## glnA2 – Gamma-glutamylpolyamine synthetase GlnA2, Streptomyces coelicolor

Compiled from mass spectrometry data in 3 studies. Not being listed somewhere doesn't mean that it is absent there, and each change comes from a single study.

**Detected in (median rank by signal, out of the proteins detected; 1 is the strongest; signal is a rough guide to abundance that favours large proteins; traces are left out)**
- cultured cells	#370 of 2000 (3 studies, 120 to 600)

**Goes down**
- Streptomyces coelicolor colonies grown on SFM agar; strain 2H1I vs wild type: 6-fold (n=3)
- Streptomyces coelicolor colonies grown on SFM agar; strain 9H1A vs wild type: 5.6-fold (n=3)